Platelet activating factor acetylhydrolase 1b catalytic subunit 2 (PAFAH1B2) in Canis lupus

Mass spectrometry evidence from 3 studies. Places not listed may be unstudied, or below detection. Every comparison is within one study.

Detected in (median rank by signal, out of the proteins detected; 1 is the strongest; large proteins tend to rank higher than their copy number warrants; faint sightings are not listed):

* endothelial colony-forming cells; #220 of 7200 (1 study)
* mammary tumor; #490 of 2000 (1 study)

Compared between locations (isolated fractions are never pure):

* pooled cerebrospinal fluid from dogs | SEC fraction 3 (EV-enriched) vs intact CSF | quantified only in SEC fraction 3 (n=3)